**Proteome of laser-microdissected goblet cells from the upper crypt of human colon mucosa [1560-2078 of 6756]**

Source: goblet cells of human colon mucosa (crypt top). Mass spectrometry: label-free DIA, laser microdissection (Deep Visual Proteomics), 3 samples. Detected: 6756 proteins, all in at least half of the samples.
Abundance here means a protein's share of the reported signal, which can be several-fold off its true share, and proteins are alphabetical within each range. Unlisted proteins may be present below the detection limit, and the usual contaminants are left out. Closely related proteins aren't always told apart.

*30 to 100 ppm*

- A2M
- AACS
- ABCE1
- ABHD10
- ABR
- ABRACL
- ACAD8
- ACSF3
- ACSL3
- ACSM3
- ACTBL2
- ADAM10
- AGK
- AGPAT5
- AGPS
- AIMP2
- AKR1B1
- ALDH5A1
- ALDOC
- ALKBH7
- ALOX5AP
- ANK3
- AOC3
- AP2A2
- AP3D1
- API5
- APOO
- APPL1
- ARGLU1
- ARHGAP18
- ARHGDIB
- ARHGEF10L
- ARHGEF16
- ARL8B
- ARPC5L
- ARPIN
- ATL3
- ATP2B1
- ATP6V1H
- ATXN2L
- AZGP1
- B4GALNT2
- B4GALT1
- BAX
- BICDL2
- BLTP2
- BPNT2
- BTF3
- BTF3L4
- BUB3
- BZW2
- C1QB
- CALU
- CAPN5
- CARS2
- CASP1
- CASP3
- CASP6
- CAVIN1
- CBS
- CCDC124
- CCDC47
- CCDC6
- CD44
- CDK1
- CDK5RAP3
- CEP290
- CHCHD4
- CHID1
- CHMP6
- CHP1
- CHP2
- CHPF
- CIAPIN1
- CIB1
- CIRBP
- CISD2
- CLC
- CLIP2
- CLMN
- CLUH
- CLYBL
- CMAS
- CMTM4
- CNN2
- CNNM4
- COG2
- COG3
- COG4
- COG5
- COG6
- COL4A2
- COLGALT1
- COMT
- COPG2
- COQ8A
- CORO1C
- CORO2A
- CORO7
- CPD
- CPNE1
- CPPED1
- CPS1
- CRK
- CRKL
- CROCC
- CRYBG1
- CRYM
- CSNK2A1
- CSTF2
- CTBP1
- CYB5A
- CYP51A1
- CYRIB
- CYSTM1
- DBT
- DCTN3
- DDR1
- DDRGK1
- DDX19A
- DDX6
- DECR2
- DERL1
- DES
- DHRS4
- DHRS9
- DHX15
- DIAPH1
- DLG1
- DNAJB11
- DNAJC8
- DOP1B
- DPY30
- DUSP23
- ECHDC2
- ECI2
- EDF1
- EEA1
- EEF1E1
- EIF1
- EIF2B5
- EIF4E
- EIF4G2
- EIPR1
- EMC1
- EMD
- ENSA
- EPB41L3
- EPHB2
- EPS15
- EPS15L1
- ESYT2
- EVPL
- FAM83H
- FAM98B
- FGG
- FRYL
- FUT3
- G3BP2
- GAA
- GAL3ST2
- GALNT1
- GALNT2
- GALNT3
- GALNT4
- GATB
- GATC
- GC
- GDPD3
- GLB1
- GLTP
- GMPR2
- GMPS
- GNA13
- GNAQ
- GNB2
- GNL1
- GOLGA4
- GOLPH3L
- GOPC
- GPS1
- GPT
- GRIPAP1
- GRPEL1
- GRSF1
- GSDMB
- GSTM3
- H2AC21
- HDAC1
- HECTD3
- HECW2
- HEPH
- HGS
- HM13
- HMGB1
- HNRNPUL1
- HOOK1
- HPCAL1
- HPGD
- IDE
- IFI35
- IGF2BP2
- IGF2R
- IGHV3-74
- IGKV2-30
- IGKV4-1
- IGLV3-21
- IGLV3-25/IGLV3-27
- IL16
- IL18
- ILVBL
- IMP4
- IPO4
- IPO5
- IPO7
- ITIH1
- ITPR3
- JPT2
- KCTD12
- KIAA1217
- LAMTOR1
- LAMTOR3
- LARP1
- LCP1
- LNPK
- LPCAT2
- LRP1
- LRRFIP2
- LSM6
- LSM8
- LXN
- LYN
- M6PR
- MAGOH
- MANF
- MAP2K2
- MAP2K6
- MAPK6
- MARK2
- MBOAT7
- MCM3
- MCM5
- MCM7
- MCTS1
- MEMO1
- MEP1A
- METAP1
- MGST3
- MIA3
- MIEN1
- MINK1
- MISP3
- MLPH
- MMAB
- MOB1A
- MRPL1
- MRPL10
- MRPL15
- MRPL17
- MRPL18
- MRPL20
- MRPL22
- MRPL23
- MRPL46
- MRPL50
- MRPL54
- MRPL58
- MRPS10
- MRPS16
- MRPS18A
- MRPS24
- MRPS25
- MRPS28
- MRPS31
- MRPS5
- MSL1
- MT-ATP6
- MT-CYB
- MTAP
- MTARC2
- MTCH1
- MTM1
- MTPN
- MUC1
- MUC4
- MYCBP
- MYO18A
- MZB1
- NADSYN1
- NAP1L1
- NAPG
- NAXD
- NDRG3
- NDUFA12
- NDUFA3
- NDUFAF3
- NDUFB1
- NDUFB6
- NECTIN1
- NFKB1
- NIPSNAP3A
- NMI
- NOMO1
- NOP56
- NOP58
- NPC2
- NSDHL
- NT5C3A
- NTPCR
- NUCB2
- NUDT16
- NUDT19
- NUDT21
- NUDT5
- NUDT6
- NUMA1
- NUMB
- NUP93
- NUTF2
- NXPE4
- OGN
- OXA1L
- OXSR1
- PAFAH1B3
- PARS2
- PAXX
- PCNX4
- PDCD5
- PDE12
- PDIA5
- PEF1
- PEPD
- PFDN1
- PFDN6
- PFKM
- PFN2
- PGAM1
- PI4K2B
- PICALM
- PIGS
- PIKFYVE
- PIP4K2C
- PITHD1
- PLCD3
- PLEKHJ1
- PMPCA
- POLD1
- PON1
- PPCS
- PPID
- PPP1R12A
- PPP2R2A
- PPP6R2
- PREB
- PRKAB1
- PRKAG1
- PRPF19
- PRPF6
- PRPF8
- PRXL2A
- PSMB10
- PSMD5
- PSMD6
- PSMD9
- PSME3
- PSPC1
- PTCD3
- PTGR3
- PTPN23
- PTPRF
- PTPRJ
- PUF60
- PXMP2
- PYM1
- RAB32
- RAB3D
- RAB3GAP2
- RAB4A
- RABGGTA
- RBBP7
- RBM25
- RBM39
- RBM8A
- RBP3
- RDH14
- RELCH
- RMDN1
- RMDN3
- ROCK2
- RP2
- RPH3A
- RPIA
- RPL21
- RPL32
- RPS17
- RPS23
- RPS27L
- RRAS
- RTN3
- RTRAF
- RUFY2
- SAMHD1
- SBF1
- SCFD1
- SCRIB
- SEC16A
- SEC23B
- SEC24A
- SERPINH1
- SETD2
- SF1
- SF3A1
- SF3B3
- SGPL1
- SH3BGRL
- SHROOM3
- SHTN1
- SKIC2
- SKP1
- SLC16A1
- SLC1A5
- SLC25A11
- SLC27A2
- SLC27A4
- SLC30A1
- SLC35B2
- SLC39A11
- SLC44A1
- SLC44A2
- SLC67A1
- SMPDL3A
- SNAP29
- SNRNP200
- SNRPA1
- SNRPF
- SNX27
- SNX4
- SNX5
- SNX6
- SON
- SORBS3
- SPAG9
- SPINK1
- SPRYD4
- SPTLC1
- SRPRA
- SRSF9
- SSH3
- STAT1
- STIM1
- STK39
- STRAP
- STX12
- STX4
- STXBP2
- SUMF2
- SUMO1
- SYNJ2BP
- SYNPO2L
- TACC2
- TACO1
- TADA2B
- TAP2
- TARDBP
- TBCB
- TBCD
- TBX3
- TGOLN2
- THRAP3
- TIAL1
- TIMM8A
- TMCO1
- TMEM238
- TMEM256
- TMEM87B
- TMEM97
- TMT1A
- TNIP2
- TOMM22
- TOMM5
- TOMM6
- TP53
- TPMT
- TPT1
- TRAF3IP1
- TRMT10C
- TSN
- TTC1
- TTLL12
- TUBB6
- TUBG1
- TUT7
- U2AF2
- UBR2
- UBXN1
- UCHL5
- UFD1
- UGT1A10
- UMPS
- UNC45A
- UNC80
- USP10
- USP9X
- VAMP3
- VPS4A
- VSIG2
- VTI1B
- WARS1
- WASH3P/WASH2P
- WASL
- WDR3
- WDR77
- WIPF2
- XPO1
- YARS1
- YES1
- YIPF3
- YKT6
- ZMPSTE24